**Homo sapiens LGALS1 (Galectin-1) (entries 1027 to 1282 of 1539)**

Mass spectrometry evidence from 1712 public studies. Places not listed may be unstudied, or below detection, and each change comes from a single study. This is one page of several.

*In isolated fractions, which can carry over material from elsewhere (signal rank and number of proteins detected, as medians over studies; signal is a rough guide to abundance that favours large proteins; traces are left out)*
* HF-TERT fibroblasts, cell surface (Homo sapiens with human cytomegalovirus)	no. 150 of 1700 (1 study)
* fibroblasts, mitochondria	no. 180 of 2300 (1 study)
* A549 cells, culture medium	no. 200 of 2900 (2 studies, 120 to 270)
* cerebral cortex, microvessels	no. 290 of 6100 (1 study)
* colorectal cancer cell lines, culture medium	no. 240 of 4100 (1 study)
* liver, RIPA-soluble fraction	no. 180 of 2200 (1 study)
* MDA-MB-231 cells, culture medium	no. 180 of 2300 (4 studies, 150 to 410)
* C91/PL cells, virions (Homo sapiens with Human T-lymphotropic virus 1)	no. 170 of 2100 (1 study)
* P493-6 cells, membranes	no. 200 of 2700 (1 study)
* HBEC3-KT cells, culture medium	no. 80 of 460 (1 study)
* breast, extracellular matrix	no. 87 of 540 (1 study)
* A549 cells, nucleus	no. 150 of 1500 (1 study)
* PC-3 cells, extracellular vesicles	no. 180 of 2300 (2 studies, 140 to 220)
* substantia nigra, neuromelanin granules	no. 160 of 1800 (1 study)
* retina, RIPA buffer extract	no. 260 of 4600 (1 study)
* U2OS cells, nucleus	no. 190 of 2300 (2 studies, 77 to 300)
* MCF10A cells, extracellular vesicles	no. 180 of 2100 (1 study)
* adipose-derived mesenchymal stromal cells, culture medium	no. 120 of 880 (3 studies, 21 to 210)
* spinal cord, insoluble fraction	no. 100 of 690 (1 study)
* fibroblasts, culture medium	no. 91 of 510 (2 studies, 78 to 100)
* skin, cellular extract	no. 160 of 1500 (1 study)
* glioblastoma cells, culture medium	no. 200 of 2300 (2 studies, 33 to 360)
* cerebral cortex, synaptoneurosomes	no. 300 of 5400 (1 study)
* adipose-derived stem cells, culture medium	no. 110 of 700 (1 study)
* HFFF-TERT fibroblasts, cell surface	no. 180 of 1900 (2 studies, 180 to 190)
* KOPN-8 cells, cell surface	no. 200 of 2100 (1 study)
* HNSCC cell lines, culture medium	no. 230 of 3000 (1 study)
* BEAS-2B cells, cytoplasm	no. 260 of 3800 (1 study)
* MIA PaCa-2 cells, membranes	no. 210 of 2300 (1 study)
* endothelial cells, soluble fraction	no. 99 of 530 (1 study)
* ascites, extracellular vesicles	no. 180 of 1600 (2 studies, 120 to 230)
* ARH-77 cells, cell surface	no. 220 of 2500 (1 study)
* lens, urea-insoluble fraction	no. 89 of 400 (1 study)
* retina, lysis buffer extract	no. 300 of 4400 (1 study)
* adipocytes, mitochondria	no. 200 of 2000 (1 study)
* N/TERT keratinocytes, culture medium	no. 120 of 740 (1 study)
* monocytes, cell surface	no. 100 of 500 (1 study)
* K562 cells, SMA-resistant membranes	no. 120 of 710 (1 study)
* AMO-1 cells, cell surface	no. 250 of 3000 (2 studies, 190 to 300)
* PANC-1 cells, cell surface	no. 170 of 1400 (1 study)
* U2OS cells, microtubule-enriched residue	no. 250 of 2800 (1 study)
* IMR-90 cells, culture medium	no. 77 of 270 (1 study)
* U2OS cells, chromatin	no. 280 of 3600 (2 studies, 40 to 520)
* endometrial stromal cells, culture medium	no. 88 of 340 (2 studies, 8 to 170)
* frontal cortex, high-speed pellet	no. 160 of 1100 (1 study)
* CD8+ T cells, extracellular vesicles	no. 120 of 580 (1 study)
* palmar fascia, decellularized extracellular matrix	no. 100 of 430 (1 study)
* 16HBE14o- cells, microvesicles (Homo sapiens with Mycobacteroides abscessus)	no. 330 of 4500 (1 study)
* lung, soluble fraction	no. 230 of 2300 (1 study)
* RL95-2 cells, extracellular vesicles	no. 180 of 1400 (1 study)
* skin, soluble ECM extract	no. 130 of 700 (1 study)
* metastatic melanoma tissue, extracellular vesicles	no. 390 of 6000 (1 study)
* glioblastoma cells, mitochondria-associated membranes	no. 440 of 7500 (1 study)
* neuroblastoma xenograft, plasma membrane	no. 340 of 4300 (1 study)
* carotid atherosclerotic plaque, extracellular vesicles	no. 170 of 1100 (1 study)
* NCI-H358 tumoroids, extracellular matrix extract	no. 260 of 2500 (1 study)
* LN-18 cells, culture medium	no. 120 of 510 (1 study)
* bronchial epithelial cells, mucus	no. 330 of 4000 (1 study)
* osteochondral explant culture medium, culture medium	no. 110 of 450 (1 study)
* rhabdomyosarcoma cells, membranes	no. 360 of 4500 (1 study)
* vascular smooth muscle cells, extracellular matrix	no. 120 of 480 (1 study)
* nasal epithelial cells, mucus	no. 340 of 4000 (1 study)
* BxPC-3 cells, culture medium	no. 270 of 2600 (1 study)
* omentum, extracellular matrix	no. 150 of 730 (1 study)
* LS1034 cells, culture medium	no. 420 of 5700 (1 study)
* MRC-5 cells, extracellular vesicles	no. 170 of 860 (2 studies, 78 to 250)
* MM.1S cells, cell surface	no. 310 of 2900 (1 study)
* RPMI 8226 cells, cell surface	no. 310 of 2900 (2 studies, 250 to 370)
* 3D bone model, culture medium	no. 280 of 2300 (1 study)
* ARPE-19 cells, extracellular vesicles	no. 240 of 1700 (1 study)
* frontal cortex, sarkosyl-insoluble fraction	no. 220 of 1400 (2 studies, 210 to 230)
* liver, RIPA-insoluble fraction	no. 230 of 1600 (1 study)
* skin, amyloid fibril extract	no. 250 of 1900 (1 study)
* kidney machine perfusate, depleted of abundant proteins	no. 140 of 600 (1 study)
* MHCC97L cells, extracellular vesicles	no. 230 of 1500 (1 study)
* A549 cells, late endosomes (Homo sapiens with Influenza A virus)	no. 520 of 7200 (1 study)
* CD4+ T cells, extracellular vesicles	no. 190 of 1000 (1 study)
* MOLM-13 cells, mitochondria	no. 280 of 2100 (1 study)
* natural killer cells, extracellular vesicles	no. 170 of 700 (1 study)
* tumoroids, culture medium	no. 180 of 760 (1 study)
* middle frontal gyrus, membranes	no. 260 of 1700 (1 study)
* kidney tubulointerstitium, cellular fraction	no. 290 of 2000 (1 study)
* endothelial cell-pericyte junctions, cell-cell junctions	no. 160 of 630 (1 study)
* brain, extracellular matrix	no. 230 of 1200 (1 study)
* aortic valve, extracellular vesicles	no. 200 of 900 (1 study)
* bone marrow, extracellular vesicles	no. 210 of 950 (1 study)
* H1975 cells, culture medium	no. 230 of 1200 (1 study)
* Jurkat cells, extracellular vesicles	no. 460 of 4600 (1 study)
* HCT116 cells, mitochondria	no. 370 of 2700 (1 study)
* KG-1a cells, SMA-resistant membranes	no. 360 of 2700 (1 study)
* HL-60 cells, nucleus	no. 260 of 1300 (1 study)
* H69AR cells, membranes	no. 210 of 830 (1 study)
* regulatory T cells, extracellular vesicles	no. 210 of 840 (1 study)
* A549 cells, early endosomes (Homo sapiens with Influenza A virus)	no. 640 of 7400 (1 study)
* brain white matter, myelin	no. 510 of 4600 (1 study)
* breast fibroblasts, extracellular vesicles	no. 270 of 1100 (1 study)
* endothelial cells, extracellular vesicles	no. 260 of 1100 (1 study)
* K562 cells, lysosomal insoluble fraction	no. 480 of 3600 (1 study)
* Huh7 cells, culture medium	no. 310 of 1400 (1 study)
* caudate nucleus, extracellular vesicles	no. 240 of 840 (1 study)
* HT-29 cells, extracellular vesicles	no. 400 of 2300 (1 study)
* NBL-S cells, plasma membrane	no. 580 of 4800 (1 study)
* MHCC97L cells, culture medium	no. 280 of 1100 (1 study)
* primary hepatocytes, culture medium	no. 250 of 870 (1 study)
* brain, total lysate	no. 280 of 1100 (1 study)
* K562 cells, NP-40-soluble fraction	no. 640 of 5400 (1 study)
* endometrial tumor, extracellular vesicles	no. 270 of 900 (1 study)
* keratinocytes, culture medium	no. 340 of 1400 (2 studies, 290 to 380)
* MIA PaCa-2 cells, soluble fraction	no. 410 of 2000 (1 study)
* U2OS cells, mitochondrial membranes	no. 560 of 3600 (1 study)
* bronchoalveolar lavage fluid, depleted of abundant proteins	no. 380 of 1700 (1 study)
* urine, extracellular vesicles	no. 440 of 2200 (2 studies, 350 to 520)
* kidney organoids, cellular fraction	no. 600 of 4100 (1 study)
* HCT116 cells, nucleus	no. 530 of 3100 (4 studies, 70 to 860)
* H1703 cells, culture medium	no. 320 of 1100 (1 study)
* brain microvessels, microvessels	no. 390 of 1600 (1 study)
* cerebrospinal fluid, bead-enriched fraction	no. 390 of 1500 (1 study)
* HaCaT cells, culture medium	no. 360 of 1300 (1 study)
* kidney tubulointerstitium, extracellular matrix-enriched fraction	no. 400 of 1500 (1 study)
* RKO cells, culture medium	no. 490 of 2200 (1 study)
* primary NK cells, extracellular vesicles	no. 440 of 1700 (1 study)
* kidney organoids, extracellular matrix	no. 630 of 3500 (1 study)
* HPDE cells, culture medium	no. 470 of 2000 (1 study)
* DOK cells, migrasomes	no. 510 of 2300 (1 study)
* seminal plasma, extracellular vesicles	no. 520 of 2200 (1 study)
* LoVo cells, culture medium	no. 510 of 2100 (1 study)
* angular gyrus, sarkosyl-insoluble fraction	no. 980 of 7500 (1 study)
* MCF-7 cells, extracellular vesicles	no. 530 of 2100 (1 study)
* blood plasma, extracellular vesicles	no. 570 of 2300 (2 studies, 420 to 710)
* blood plasma, depleted of abundant proteins	no. 660 of 3000 (3 studies, 520 to 850)
* plasma cells, cell surface	no. 720 of 3500 (1 study)
* SUIT-2 cells, culture medium	no. 540 of 1900 (1 study)
* liver, low-speed pellet	no. 770 of 3600 (1 study)
* HEK293 cells, soluble fraction	no. 850 of 4300 (1 study)
* REH cells, cell surface	no. 630 of 2300 (1 study)
* amniotic fluid, extracellular vesicles	no. 770 of 3400 (2 studies, 440 to 1100)
* HEK293 cells, nucleoplasm	no. 820 of 3400 (1 study)
* liver, microsomes	no. 920 of 3800 (1 study)
* brain, sarkosyl-insoluble fraction	no. 740 of 2500 (1 study)

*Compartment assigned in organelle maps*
* cytosol	U2OS cells, HEK293 cells, SGBS adipocytes, SGBS preadipocytes, THP-1 cells, HaCaT cells, iPSC-CMs, A549 cells
* cytoplasm	MRC-5 cells, fibroblasts, liver, HCT116 cells

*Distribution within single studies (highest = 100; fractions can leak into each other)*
* thyroid cancer cells 100, central nervous system cancer cell lines 67, autonomic ganglia cancer cell lines 64, kidney cancer cell lines 63, down to large intestine cancer cell lines 6
* hCMEC/D3 cells crude membranes 100, HBMEC/ciB cells crude membranes 35, hCMEC/D3 cells plasma membrane 23, HBMEC/ciB cells plasma membrane 13
* BT-549 cells 100, HCC1569 cells 80, HCC1187 cells 65, HCC1937 cells 62, down to SK-BR-3 cells 26
* MDA-MB-157 cells 100, HCC1143 cells 92, HCC38 cells 45, SUM149PT cells 44, down to MCF7 cells 18
* BT-549 cells 100, HCC1937 cells 94, MDA-MB-231 cells 67, HCC2157 cells 58, down to SUM185PE cells 26
* HPNE cells 100, PANC-1 cells 64, BxPC-3 cells 31
* hepatic stellate cells 100, liver sinusoidal endothelial cells 56, Kupffer cells 50, hepatocytes 3
* foreskin fibroblasts 100, embryoid bodies 8, induced pluripotent stem cells 7
* RKO cells 100, HT-29 cells 19, induced pluripotent stem cells 13
* foreskin fibroblasts 100, embryoid bodies 14, embryonic stem cells 12
* foreskin fibroblasts 100, embryonic stem cells 13, embryoid bodies 13
* Caki-2 cells 100, A-498 cells 42, Caki-1 cells 15, ACHN cells 14, down to ECRF24 cells 13
* EBV B lymphoblastoid cells cell surface 100, SEM cells cell surface 52, KOPN-8 cells cell surface 27, REH cells cell surface 6, down to BV-173 cells cell surface 1
* HCC1937 cells 100, T47D cells 48, BT-20 cells 31, MDA-MB-415 cells 27, down to MCF7 cells 3
* dermis 100, subcutis 52, epidermis 25, stratum corneum 11
* THP-1 cells 100, MOLM-13 cells 74, MV4-11 cells 74, MM1 cells 69, down to Kasumi-1 cells 1
* RPMI-7951 cells 100, SK-MEL-3 cells 44, G-361 cells 37, A375 cells 27, down to SK-MEL-1 cells 14
* TALL-104 cells 100, CCRF-CEM cells 53, CCRF-SB cells 41, CCRF-HSB-2 cells 38, down to NALM-6 cells 4
* SU.86.86 cells 100, KYSE-270 cells 23
* MIA PaCa-2 cells 100, Hs 766T cells 93, PL45 cells 46, AsPC-1 cells 43
* foreskin fibroblasts 100, 2102Ep cells 15, embryonic stem cells 4
* HFE cells 100, MKN cells 3, NUGC cells 1
* HUVEC 100, iPSC-derived endothelial cells 52, induced pluripotent stem cells 1
* fractions of trophectoderm stem cells: whole 100, extracellular vesicles 77, nanovesicles 15
* SK-N-AS cells 100, CAL-33 cells 90, HEK293T cells 1, Jurkat cells 1
* adipocytes 100, white adipose tissue 83, stromal vascular fraction 32
* RPE1 cells 100, U2OS cells 78, HCT116 cells 6, HEK293T cells 2
* SNU-387 cells 100, HLE cells 13, PH5CH hepatocytes 13, SNU-182 cells 10, down to HuH-1 cells 1
* NCI-H1975 cells 100, LPS141 cells 88, BLM cells 86, SK-MEL-2 cells 82, down to Jurkat cells 3
* cancer-associated fibroblasts culture medium 100, lung cancer cell lines culture medium 72, pancreatic cancer cell lines culture medium 65, colorectal cancer cell lines culture medium 48
* SW1990 cells 100, PANC-1 cells 43, MIA PaCa-2 cells 22, Panc 10.05 cells 19, down to AsPC-1 cells 7
* GAMG cells 100, A549 cells 90, U2OS cells 67, HepG2 cells 51, down to LNCaP cells 1
* SNU-387 cells 100, PH5CH-LTm cells 19, HLE cells 13, PH5CH cells 13, down to HuH-1 cells 1
* NCI-H1975 cells culture medium 100, NCI-H23 cells culture medium 31, NCI-H1437 cells culture medium 14
* SH-SY5Y cells 100, NLF cells 63, NBL-S cells 13
* GIN31 cells 100, astrocytes 96, GIN8 cells 55, GIN28 cells 45
* pancreatic stellate cells 100, PANC-1 and stellate cell co-culture 26, PANC-1 cells 19
* pancreatic stellate cells 100, PANC-1 and stellate cell co-culture 30, PANC-1 cells 26
* SK-OV-3 cells 100, ES-2 cells 71, CaOV3 cells 70, KURAMOCHI cells 65, down to NIH:OVCAR-3 cells 7
* gastric tumor stroma 100, gastric tumor tissue immune cells 28, gastric tumor tissue 15
* NOMO-1 cells 100, MOLM-16 cells 83, K562 cells 26
* fractions of aorta: whole extract 100, anion exchange early peak 46, anion exchange late peak 32
* fractions of aorta: whole extract 100, heparin cation exchange peak 35, anion exchange late peak 29
* fractions of MDA-MB-231 cells: blebbisomes 100, motile vesicles 57, large extracellular vesicles 27, small extracellular vesicles 20

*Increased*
* human 1BR3-hTERT immortalized fibroblasts | 6 Gy irradiation (48 h) vs untreated, in PBRM1 knockout cells | 1.5× (n=2)
* human 22Rv1 prostate cancer cells | PeS-9 (4 µM, 48 h) vs DMSO vehicle | 2× (n=3)
* human 5637 bladder cancer cells | gemcitabine plus cisplatin-resistant derivative vs parental line | 8.7× (n=3)
* human A375 melanoma cells | vemurafenib (24 h) vs untreated | 1.7× (n=3)
* human A549 cells | PR8 virus with NS1 F103/M106 infection vs mock | 1.7× (n=6)
* human A673 Ewing sarcoma cells | 3D culture vs 2D adherent culture, control shGFP cells | 1.4× (n=3)
* human A673 Ewing sarcoma cells with doxycycline-inducible EWSR1-FLI1 shRNA | doxycycline-induced EWSR1-FLI1 knockdown vs untreated | 2.3× (n=3)
* primary B cells isolated from human peripheral blood and cultured | EBV infection (14 days) vs uninfected | 2.2× (n=3)
* primary B cells isolated from human peripheral blood and cultured | EBV infection (28 days) vs uninfected | 3.1× (n=3)
* chromatin fraction of human BLaER1 cells | 24 h after induction vs uninduced, both DMSO vehicle | 6.6× (n=3)
* blood plasma fractions of elderly patients after depletion of abundant proteins | activated platelet-rich plasma vs platelet-poor plasma | 1.6× (n=32)
* large extracellular vesicles isolated from blood plasma of healthy adults | 7 days storage vs immediate processing, citrate tube | 6.3× (n=3)
* extracellular vesicles from conditioned medium of human bone marrow mesenchymal stromal cells vs extracellular vesicles prepared from unconditioned platelet lysate-supplemented culture medium | active MSC-EV preparations vs platelet lysate EV control | 3.6× (n=3)
* human BT-474 breast cancer cells | trastuzumab-resistant vs parental | 2.6×
* human BT-549 breast cancer cells vs human MCF-10A breast epithelial cells | BT-549 triple-negative breast cancer cells vs non-tumorigenic MCF-10A cells | 1.9× (n=9)
* human Calu-3 cells | SARS-CoV-2 infection (24 h) vs mock | 1.7× (n=3)
* engineered cardiac microtissues from human embryonic stem cell-derived cardiomyocytes and fibroblasts | hESC-macrophage engraftment vs no macrophages, day 3 | 2.1× (n=7)
* engineered cardiac microtissues from human embryonic stem cell-derived cardiomyocytes and fibroblasts | hESC-macrophage engraftment vs no macrophages, day 14 | 2.3× (n=9)
* chronically stimulated human primary CD8+ T cells expanded in culture | TWS119 (7 µmol/L) vs DMSO | 1.6× (n=3)
* differentiated epithelial cells of human colon organoids grown in vitro vs stem cells of human colon organoids grown in vitro | differentiated cells vs stem cells | 4.2× (n=3)
* colorectal carcinoma tissue vs colorectal adenoma tissue | colorectal cancer vs adenoma | 2.3× (n=30)
* 10-week cortical organoids differentiated from human induced pluripotent stem cells vs human induced pluripotent stem cells (UCLiOO017-A-1 line) | cortical organoids (IDMA medium) vs undifferentiated iPSCs | 2.3× (n=3)
* 10-week cortical organoids differentiated from human induced pluripotent stem cells vs human induced pluripotent stem cells (UCLiOO017-A-1 line) | cortical organoids (BrainPhys medium) vs undifferentiated iPSCs | 7.7× (n=3)
* secreted proteins in serum-free culture supernatant of primary human dermal fibroblasts | P2 + P5 peptides vs untreated | 2.9× (n=3)
* human H9 embryonic stem cells grown on Matrigel after passage on mouse feeder fibroblasts | DAP5 shRNA knockdown vs non-targeting shRNA | 3.8× (n=4)
* esophageal biopsies from people | active eosinophilic esophagitis vs controls without active disease | 1.8× (n=15)
* esophageal biopsies from humans | Barrett's esophagus vs normal esophagus | 4.9× (n=5)
* human GSC456 glioblastoma stem cells | YRDC knockdown vs control knockdown, both in high threonine medium | 1.4× (n=4)
* culture medium of human HaCaT keratinocytes | V8 protease (24 h) vs vehicle control | 1.6× (n=5)
* human Hap1 cells | chloroquine vs untreated | 5.4× (n=2)
* human HCC827 lung adenocarcinoma cells | gefitinib-resistant HCC827/GR vs parental HCC827 | 3.4× (n=3)
* human HCCLM3 hepatocellular carcinoma cells | TGFB1 (10 ng/mL, 48 h) vs untreated | 1.7× (n=3)
* human HCT116 colorectal cancer cells | CSC-enriched spheroids in serum-free 3D culture vs adherent parental cells in serum-containing medium | 1.7× (n=3)
* human HEK293 Flp-In T-REx cells with tetracycline-induced KRAS-APEX2 fusion | KRAS G12D vs wild-type KRAS expression | 1.7× (n=3)
* human HEK293 Flp-In T-REx cells with tetracycline-induced KRAS-APEX2 fusion | KRAS G13D vs wild-type KRAS expression | 2.6× (n=3)
* human HEK293 cells | MRPS27 knockout vs wild type | 4.5× (n=4)
* human HEK293 cells | COX6B1 knockout vs wild type | 2.8× (n=3)
* human HEK293 cells | ATP5F1B knockout vs wild type | 2.7× (n=3)
* human HEK293T cells | chronic heat stress 39 °C for 4 days vs 37 °C, wild type | 3.9× (n=3)
* human HEK293T cells | chronic heat stress 39 °C for 1 day vs 37 °C, Hsp90α knockout | 1.5× (n=3)
* human HEK293T cells | chronic heat stress 39 °C for 4 days vs 37 °C, Hsp90α knockout | 5.8× (n=3)
* human HEK293T cells | chronic heat stress 39 °C for 1 day vs 37 °C, Hsp90β knockout | 2× (n=3)
* human HEK293T cells | chronic heat stress 39 °C for 4 days vs 37 °C, Hsp90β knockout | 10× (n=3)
* human HEK293T cells | DMAC1 knockout vs wild type | 2.5× (n=3)
* human HEK293T cells | NDUFA8 knockout vs wild type | 2.2× (n=3)
* human HEK293T cells | NDUFAF4 knockout vs wild type | 1.6× (n=3)
* human HEK293T cells | NDUFB10 knockout vs wild type | 1.9× (n=3)
* human HEK293T cells | ATP5PD knockout vs wild type | 2× (n=3)
* human HEK293T cells | miR-34a vs negative control siRNA | 1.3× (n=5)
* human HEK293T cells | abasic-modified miR-34a vs negative control siRNA | 1.4× (n=5)
* CD34-positive hematopoietic stem cells from mobilized peripheral blood of healthy donors, expanded in vitro | 14 days on 3D PDMS scaffolds vs day 0 | 3.7× (n=4)
* differentiated human HepaRG hepatocyte-like cells | high-dose deoxynivalenol vs DMSO vehicle | 1.8× (n=4)
* hepatic progenitor cells (day 9 of differentiation) derived from human embryonic stem cells | HNF4A DNA-binding domain deletion vs wild type, at day 9 | 2.2× (n=4)
* 3D spheroids of primary human hepatocytes | serum-free substitute vs fetal bovine serum at seeding, 1 week culture | 1.7× (n=4)
* 3D spheroids of primary human hepatocytes | serum-free substitute vs fetal bovine serum at seeding, 2 weeks culture | 1.7× (n=4)
* 3D spheroids of primary human hepatocytes | serum-free substitute vs fetal bovine serum at seeding, 3 weeks culture | 1.6× (n=4)
* human HL-60 acute myeloid leukemia cells | venetoclax-azacitidine resistant subline vs parental | 2.5× (n=4)
* human HL-60 cells | ATRA (10 µM, 72 h) vs no ATRA, wild type | 1.9× (n=2)
* human HL-60 clone 15 cells | sodium butyrate (0.5 mM, 5 days) vs undifferentiated | 2.9× (n=4)
* human HL-60 clone 15 cells | sodium butyrate plus IL-5 (5 days) vs undifferentiated | 3.7× (n=4)
* human HT-1080 cells | PSTK knockout vs wild type, both treated with BSO | 1.5× (n=5)
* human HT29 colorectal cancer cells | PHD2 and GSTP1 double knockout vs control | 1.9× (n=3)
* NP-40-soluble fraction of human IMR90 lung fibroblasts | replicative senescent vs proliferative, both ATP-supplemented | 1.6× (n=4)
* human hiPSC-derived Ngn2-induced neurons vs human hiPSCs | Ngn2-induced neurons (18 days) vs hiPSCs | 3.9× (n=2)
* H9 human embryonic stem cells differentiating into induced neurons by NGN2 induction | day 2 vs day 0 of neuronal differentiation | 1.7× (n=2)
* H9 human embryonic stem cells differentiating into induced neurons by NGN2 induction | day 4 vs day 0 of neuronal differentiation | 3.4× (n=2)
* H9 human embryonic stem cells differentiating into induced neurons by NGN2 induction | day 6 vs day 0 of neuronal differentiation | 2.2× (n=2)
* H9 human embryonic stem cells differentiating into induced neurons by NGN2 induction | day 8 vs day 0 of neuronal differentiation | 2.8× (n=2)
* H9 human embryonic stem cells differentiating into induced neurons by NGN2 induction | day 10 vs day 0 of neuronal differentiation | 2.1× (n=2)
* human H9 embryonic stem cell-derived induced neurons at day 20 of differentiation | ATG12 knockout vs wild type | 1.4× (n=4)
* small extracellular vesicles from the supernatant of human iPSC-derived astrocytes | TNFα and IL-1β stimulation (14 days) vs unstimulated | 1.7× (n=5)